Title: Protein composition of human whole blood from healthy adults (rows 1–289 of 579)

Venous blood from healthy adult women and men was collected into EDTA tubes and analysed without separating cells from plasma. Whole blood combines the red-cell proteome, which is dominated by haemoglobin, with the plasma proteome and smaller contributions from platelets and white cells. Samples were diluted, digested and measured by label-free shotgun proteomics.

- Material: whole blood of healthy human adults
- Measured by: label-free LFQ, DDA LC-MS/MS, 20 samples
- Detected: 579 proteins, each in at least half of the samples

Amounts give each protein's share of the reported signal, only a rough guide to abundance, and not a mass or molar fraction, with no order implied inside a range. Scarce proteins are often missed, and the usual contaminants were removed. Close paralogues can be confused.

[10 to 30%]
- ALB (Albumin) [P02768]
- HBA1 (Hemoglobin subunit alpha) [P69905]
- HBB (Hemoglobin subunit beta) [P68871]

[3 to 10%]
- APOA1 (Apolipoprotein A-I) [P02647]
- CA1 (Carbonic anhydrase 1) [P00915]

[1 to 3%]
- A2M (Alpha-2-macroglobulin) [P01023]
- C3 (Complement C3) [P01024]
- CA2 (Carbonic anhydrase 2) [P00918]
- CAT (Catalase) [P04040]
- FGA (Fibrinogen alpha chain) [P02671]
- FGG (Fibrinogen gamma chain) [P02679]
- HBD (Hemoglobin subunit delta) [P02042]
- IGHG1 (Immunoglobulin heavy constant gamma 1) [P01857]
- PRDX2 (Peroxiredoxin-2) [P32119]
- SERPINA1 (Alpha-1-antitrypsin) [P01009]
- SPTA1 (Spectrin alpha chain, erythrocytic 1) [P02549]
- TF (Serotransferrin) [P02787]

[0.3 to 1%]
- ACTB/ACTG1 (Actin, cytoplasmic 1) [P60709]
- ANK1 (Ankyrin-1) [P16157]
- APOA2 (Apolipoprotein A-II) [P02652]
- APOA4 (Apolipoprotein A-IV) [P06727]
- APOB (Apolipoprotein B-100) [P04114]
- BLVRB (Flavin reductase (NADPH)) [P30043]
- FGB (Fibrinogen beta chain) [P02675]
- GAPDH (Glyceraldehyde-3-phosphate dehydrogenase) [P04406]
- HBG2 (Hemoglobin subunit gamma-2) [P69892]
- HP (Haptoglobin) [P00738]
- IGHA1 (Immunoglobulin heavy constant alpha 1) [P01876]
- IGHM [A0A087X2C0]
- IGKC [A0A087WYL9]
- IGLC3/IGLC2 (Immunoglobulin lambda constant 3) [P0DOY3]
- IGLL5 [A0A087WYR4]
- ORM1 (Alpha-1-acid glycoprotein 1) [P02763]
- SLC4A1 (Band 3 anion transport protein) [P02730]
- SPTB (Spectrin beta chain, erythrocytic) [P11277]

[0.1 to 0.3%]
- AHSG (Alpha-2-HS-glycoprotein) [P02765]
- ALDOA (Fructose-bisphosphate aldolase A) [P04075]
- APOC1 (Apolipoprotein C-I) [P02654]
- BPGM (Bisphosphoglycerate mutase) [P07738]
- C4A (Complement C4-A) [P0C0L4]
- CFB (Complement factor B) [P00751]
- CP (Ceruloplasmin) [P00450]
- EPB41 (Protein 4.1) [P11171]
- EPB42 (Protein 4.2) [P16452]
- FN1 (Fibronectin) [P02751]
- GC (Vitamin D-binding protein) [D6RF35]
- GSN (Gelsolin) [P06396]
- HPX (Hemopexin) [P02790]
- IGHG2 (Immunoglobulin heavy constant gamma 2) [P01859]
- IGKV2D-28/IGKV2-28 (Immunoglobulin kappa variable 2D-28) [P01615]
- IGKV4-1 (Immunoglobulin kappa variable 4-1) [P06312]
- ITIH2 (Inter-alpha-trypsin inhibitor heavy chain H2) [P19823]
- ITIH4 (ITIH4 protein) [B7ZKJ8]
- LDHB (L-lactate dehydrogenase B chain) [P07195]
- PRDX6 (Peroxiredoxin-6) [P30041]
- RAN (GTP-binding nuclear protein Ran) [P62826]
- S100A6 (Protein S100-A6) [P06703]
- SELENBP1 (Methanethiol oxidase) [Q13228]
- SERPINA3 (Alpha-1-antichymotrypsin) [P01011]
- SERPINC1 (Antithrombin-III) [P01008]
- SERPING1 (Plasma protease C1 inhibitor) [P05155]
- SNCA (Alpha-synuclein) [P37840]
- TPI1 (Triosephosphate isomerase) [P60174]
- TTR (Transthyretin) [P02766]

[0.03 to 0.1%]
- A1BG (Alpha-1B-glycoprotein) [P04217]
- ACP1 (Low molecular weight phosphotyrosine protein phosphatase) [P24666]
- AHSP (Alpha-hemoglobin-stabilizing protein) [Q9NZD4]
- AK1 (Adenylate kinase isoenzyme 1) [P00568]
- ALAD (Delta-aminolevulinic acid dehydratase) [P13716]
- ALDH1A1 (Aldehyde dehydrogenase 1A1) [P00352]
- APCS (Serum amyloid P-component) [P02743]
- APEH (Acylamino-acid-releasing enzyme) [P13798]
- APOC3 (Apolipoprotein C-III) [P02656]
- APOD (Apolipoprotein D) [P05090]
- APOE (Apolipoprotein E) [P02649]
- APOH (Beta-2-glycoprotein 1) [P02749]
- CA3 (Carbonic anhydrase 3) [P07451]
- CFH (Complement factor H) [P08603]
- CLU (Clusterin) [P10909]
- DMTN (Dematin) [Q08495]
- EIF5A/EIF5AL1/EIF5A2 (Eukaryotic translation initiation factor 5A-1) [P63241]
- ENO1 (Alpha-enolase) [P06733]
- F2 (Prothrombin) [P00734]
- FLNA (Filamin-A) [P21333]
- GDI2 (Rab GDP dissociation inhibitor beta) [P50395]
- GSTO1 (Glutathione S-transferase omega-1) [P78417]
- HBA2 [G3V1N2]
- HRG (Histidine-rich glycoprotein) [P04196]
- HSPA8 (Heat shock cognate 71 kDa protein) [P11142]
- IGHG3 [A0A087WXL8]
- IGHG4 (Immunoglobulin heavy constant gamma 4) [P01861]
- IGHV3-72 (Immunoglobulin heavy variable 3-72) [A0A0B4J1Y9]
- IGKV3-11 [A0A087WZW8]
- IGKV3-20 (Immunoglobulin kappa variable 3-20) [P01619]
- IGLV3-21 (Immunoglobulin lambda variable 3-21) [P80748]
- ITIH1 (Inter-alpha-trypsin inhibitor heavy chain H1) [P19827]
- KNG1 (Kininogen-1) [P01042]
- LRG1 (Leucine-rich alpha-2-glycoprotein) [P02750]
- MYH9 (Myosin-9) [P35579]
- NME2 (Nucleoside diphosphate kinase B) [P22392]
- ORM2 (Alpha-1-acid glycoprotein 2) [P19652]
- PA2G4 (Proliferation-associated protein 2G4) [Q9UQ80]
- PARK7 (Parkinson disease protein 7) [Q99497]
- PCMT1 (Protein-L-isoaspartate(D-aspartate) O-methyltransferase) [P22061]
- PGD (6-phosphogluconate dehydrogenase, decarboxylating) [P52209]
- PGK1 (Phosphoglycerate kinase 1) [P00558]
- PLEK (Pleckstrin) [P08567]
- PLG (Plasminogen) [P00747]
- PNP (Purine nucleoside phosphorylase) [P00491]
- PON1 (Serum paraoxonase/arylesterase 1) [P27169]
- PPIA (Peptidyl-prolyl cis-trans isomerase A) [P62937]
- PRDX1 (Peroxiredoxin-1) [Q06830]
- PRPS1 (Ribose-phosphate pyrophosphokinase 1) [P60891]
- S100A4 (Protein S100-A4) [P26447]
- S100A8 (Protein S100-A8) [P05109]
- S100A9 (Protein S100-A9) [P06702]
- SERPINF2 (Alpha-2-antiplasmin) [P08697]
- SLC2A1 (Solute carrier family 2, facilitated glucose transporter member 1) [P11166]
- SOD1 (Superoxide dismutase [Cu-Zn]) [P00441]
- STIP1 (Stress-induced-phosphoprotein 1) [P31948]
- STOM (Stomatin) [P27105]
- TALDO1 (Transaldolase) [P37837]
- TPM3 (Tropomyosin alpha-3 chain) [P06753]
- UBC/UBB/RPS27A/… (Polyubiquitin-C) [P0CG48]
- VCP (Transitional endoplasmic reticulum ATPase) [P55072]
- VTN (Vitronectin) [P04004]
- YWHAE (14-3-3 protein epsilon) [P62258]
- YWHAZ (14-3-3 protein zeta/delta) [P63104]

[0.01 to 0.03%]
- ACTN1 (Alpha-actinin-1) [P12814]
- ADD2 (Beta-adducin) [P35612]
- ADSL (Adenylosuccinate lyase) [P30566]
- AFM (Afamin) [P43652]
- AGT (Angiotensinogen) [P01019]
- AHCY (Adenosylhomocysteinase) [P23526]
- ALDH16A1 (Aldehyde dehydrogenase family 16 member A1) [Q8IZ83]
- AMBP (Protein AMBP) [P02760]
- ANXA7 (Annexin A7) [P20073]
- APOC2 (Apolipoprotein C-II) [P02655]
- APOL1 (Apolipoprotein L1) [O14791]
- APOM (Apolipoprotein M) [O95445]
- AQP1 (Aquaporin-1) [P29972]
- AZGP1 (Zinc-alpha-2-glycoprotein) [P25311]
- C1QC (Complement C1q subcomponent subunit C) [P02747]
- C1R (Complement C1r subcomponent) [P00736]
- C1S (Complement C1s subcomponent) [P09871]
- C4BPA (C4b-binding protein alpha chain) [P04003]
- C5 (Complement C5) [P01031]
- C6 (Complement component C6) [P13671]
- C9 (Complement component C9) [P02748]
- CALM1 (Calmodulin) [E7EMB3]
- CAPN1 (Calpain-1 catalytic subunit) [P07384]
- CAPNS1 (Calpain small subunit 1) [P04632]
- CARHSP1 (Calcium-regulated heat-stable protein 1) [Q9Y2V2]
- CAST (Calpastatin) [P20810]
- CCS (Copper chaperone for superoxide dismutase) [O14618]
- CCT2 (T-complex protein 1 subunit beta) [P78371]
- CCT3 (T-complex protein 1 subunit gamma) [P49368]
- CCT5 (T-complex protein 1 subunit epsilon) [P48643]
- CCT6A (T-complex protein 1 subunit zeta) [P40227]
- CCT8 (T-complex protein 1 subunit theta) [P50990]
- CFI (Complement factor I) [P05156]
- CFL1 (Cofilin-1) [P23528]
- DDI2 (Protein DDI1 homolog 2) [Q5TDH0]
- DDT/DDTL (D-dopachrome decarboxylase) [P30046]
- ESD (S-formylglutathione hydrolase) [P10768]
- FCN3 (Ficolin-3) [O75636]
- FSCN1 (Fascin) [Q16658]
- GCLC (Glutamate--cysteine ligase catalytic subunit) [P48506]
- GFUS (GDP-L-fucose synthase) [Q13630]
- GLO1 (Lactoylglutathione lyase) [Q04760]
- GLOD4 (Glyoxalase domain-containing protein 4) [Q9HC38]
- H2BC3/H2BC9/H2BC15/… (Histone H2B type 1-B) [P33778]
- H4C1 (Histone H4) [P62805]
- HAGH (Hydroxyacylglutathione hydrolase, mitochondrial) [Q16775]
- HINT1 (Adenosine 5'-monophosphoramidase HINT1) [P49773]
- HMBS (Porphobilinogen deaminase) [P08397]
- HPR (Haptoglobin-related protein) [P00739]
- HPRT1 (Hypoxanthine-guanine phosphoribosyltransferase) [P00492]
- HSP90AA1 (Heat shock protein HSP 90-alpha) [P07900]
- HSPA1A/HSPA1B (Heat shock 70 kDa protein 1A) [P0DMV8]
- HSPA4 (Heat shock 70 kDa protein 4) [P34932]
- IGHV3-74/IGHV3-66/IGHV3-53 (Immunoglobulin heavy variable 3-74) [A0A0B4J1X5]
- IGKV1-33/IGKV1D-33 (Immunoglobulin kappa variable 1-33) [P01594]
- IGLV8-61 (Immunoglobulin lambda variable 8-61) [A0A075B6I0]
- JCHAIN (Immunoglobulin J chain) [P01591]
- LDHA (L-lactate dehydrogenase A chain) [P00338]
- LTF (Lactotransferrin) [P02788]
- MDH1 (Malate dehydrogenase, cytoplasmic) [P40925]
- MIF (Macrophage migration inhibitory factor) [P14174]
- NSFL1C (NSFL1 cofactor p47) [Q9UNZ2]
- PEBP1 (Phosphatidylethanolamine-binding protein 1) [P30086]
- PFN1 (Profilin-1) [P07737]
- PITHD1 (PITH domain-containing protein 1) [Q9GZP4]
- PKLR (Pyruvate kinase PKLR) [P30613]
- PPBP (Platelet basic protein) [P02775]
- PPP2R1A (Serine/threonine-protein phosphatase 2A 65 kDa regulatory subunit A alpha isoform) [P30153]
- PROS1 (Vitamin K-dependent protein S) [P07225]
- PSMA1 (Proteasome subunit alpha type-1) [P25786]
- PSMA5 (Proteasome subunit alpha type-5) [P28066]
- PSME1 (Proteasome activator complex subunit 1) [Q06323]
- PSME2 (Proteasome activator complex subunit 2) [Q9UL46]
- RAD23A (UV excision repair protein RAD23 homolog A) [P54725]
- RICTOR (Rapamycin-insensitive companion of mTOR) [Q6R327]
- RNH1 (Ribonuclease inhibitor) [P13489]
- RPIA (Ribose-5-phosphate isomerase) [P49247]
- SAA4 (Serum amyloid A-4 protein) [P35542]
- SERPIND1 (Heparin cofactor 2) [P05546]
- SERPINF1 (Pigment epithelium-derived factor) [P36955]
- SH3BGRL3 (SH3 domain-binding glutamic acid-rich-like protein 3) [Q9H299]
- SH3GLB2 (Endophilin-B2) [Q9NR46]
- SKP1 (S-phase kinase-associated protein 1) [P63208]
- SRI (Sorcin) [P30626]
- ST13/ST13P5 (Hsc70-interacting protein) [P50502]
- TCP1 (T-complex protein 1 subunit alpha) [P17987]
- TGM2 (Protein-glutamine gamma-glutamyltransferase 2) [P21980]
- TLN1 (Talin-1) [Q9Y490]
- TLN2 (Talin-2) [Q9Y4G6]
- TMOD1 (Tropomodulin-1) [P28289]
- TPM1 (Tropomyosin alpha-1 chain) [P09493]
- TPP2 (Tripeptidyl-peptidase 2) [P29144]
- TUBA1B/TUBA1C/TUBA1A/… (Tubulin alpha-1B chain) [P68363]
- TXN (Thioredoxin) [P10599]
- UBA1 (Ubiquitin-like modifier-activating enzyme 1) [P22314]
- UBE2L3 (Ubiquitin-conjugating enzyme E2 L3) [P68036]
- UBE2N/UBE2NL (Ubiquitin-conjugating enzyme E2 N) [P61088]
- USP14 (Ubiquitin carboxyl-terminal hydrolase 14) [P54578]
- USP5 (Ubiquitin carboxyl-terminal hydrolase 5) [P45974]
- VCL (Vinculin) [P18206]
- WNK1 (Serine/threonine-protein kinase WNK1) [Q9H4A3]

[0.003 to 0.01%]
- ACLY (ATP-citrate synthase) [P53396]
- ADD1 (Alpha-adducin) [P35611]
- AGO2 (Protein argonaute-2) [Q9UKV8]
- ARF3/ARF1 (ADP-ribosylation factor 3) [P61204]
- ARHGDIB (Rho GDP-dissociation inhibitor 2) [P52566]
- ATIC (Bifunctional purine biosynthesis protein ATIC) [P31939]
- BLVRA (Biliverdin reductase A) [P53004]
- C1QB (Complement C1q subcomponent subunit B) [P02746]
- C7 (Complement component C7) [P10643]
- CAND1 (Cullin-associated NEDD8-dissociated protein 1) [Q86VP6]
- CCT4 (T-complex protein 1 subunit delta) [P50991]
- CUL3 (Cullin-3) [Q13618]
- F13A1 (Coagulation factor XIII A chain) [P00488]
- FBXO7 (F-box only protein 7) [Q9Y3I1]
- FLOT2 (Flotillin-2) [Q14254]
- FN3K (Fructosamine-3-kinase) [Q9H479]
- GCLM (Glutamate--cysteine ligase regulatory subunit) [P48507]
- GPX1 (Glutathione peroxidase 1) [P07203]
- GSR (Glutathione reductase, mitochondrial) [P00390]
- GYPC (Glycophorin-C) [P04921]
- H1-2/H1-4/H1-3 (Histone H1.2) [P16403]
- HBZ (Hemoglobin subunit zeta) [P02008]
- IGKV1-5 (Immunoglobulin kappa variable 1-5) [P01602]
- IGLC7 (Immunoglobulin lambda constant 7) [A0M8Q6]
- IGLV3-25/IGLV3-27 (Immunoglobulin lambda variable 3-25) [P01717]
- IGLV3-9 (Immunoglobulin lambda variable 3-9) [A0A075B6K5]
- KLKB1 (Plasma kallikrein) [P03952]
- MPP1 (55 kDa erythrocyte membrane protein) [Q00013]
- MPST (3-mercaptopyruvate sulfurtransferase) [P25325]
- MSN (Moesin) [P26038]
- NAPA (Alpha-soluble NSF attachment protein) [P54920]
- NUTF2 (Nuclear transport factor 2) [P61970]
- OLA1 (Obg-like ATPase 1) [Q9NTK5]
- PAFAH1B3 (Platelet-activating factor acetylhydrolase IB subunit alpha1) [Q15102]
- PDCD6IP (Programmed cell death 6-interacting protein) [Q8WUM4]
- PF4/PF4V1 (Platelet factor 4) [P02776]
- PFKL (ATP-dependent 6-phosphofructokinase, liver type) [P17858]
- PFKM (ATP-dependent 6-phosphofructokinase, muscle type) [P08237]
- PGM2 (Phosphopentomutase) [Q96G03]
- PIP4K2A (Phosphatidylinositol 5-phosphate 4-kinase type-2 alpha) [P48426]
- PSMA4 (Proteasome subunit alpha type-4) [P25789]
- PSMA6 (Proteasome subunit alpha type-6) [P60900]
- PSMA7 (Proteasome subunit alpha type-7) [O14818]
- PSMB6 (Proteasome subunit beta type-6) [P28072]
- PSMD2 (26S proteasome non-ATPase regulatory subunit 2) [Q13200]
- PSMF1 (Proteasome inhibitor PI31 subunit) [Q92530]
- RAB1B/RAB1C (Ras-related protein Rab-1B) [Q9H0U4]
- RAP1B/RAP1BL (Ras-related protein Rap-1b) [P61224]
- RBP4 (Retinol-binding protein 4) [P02753]
- SH3BGRL (Adapter SH3BGRL) [O75368]
- SMIM1 (Small integral membrane protein 1) [B2RUZ4]
- TAGLN2 (Transgelin-2) [P37802]
- THBS1 (Thrombospondin-1) [P07996]
- THOP1 (Thimet oligopeptidase) [P52888]
- TKT (Transketolase) [P29401]
- UBE2O ((E3-independent) E2 ubiquitin-conjugating enzyme) [Q9C0C9]
- UBE2V1 (Ubiquitin-conjugating enzyme E2 variant 1) [Q13404]
- UCHL3 (Ubiquitin carboxyl-terminal hydrolase isozyme L3) [P15374]
- YWHAB (14-3-3 protein beta/alpha) [P31946]
- YWHAG (14-3-3 protein gamma) [P61981]

Haemoglobin alpha and beta and albumin lead the list, followed by a mix of red-cell proteins (carbonic anhydrase 1 and 2, peroxiredoxin-2, catalase, band 3, erythrocytic spectrins) and classical plasma proteins (apolipoprotein A-I, transferrin, alpha-1-antitrypsin, immunoglobulins). Fibrinogen chains are present because EDTA prevents clotting.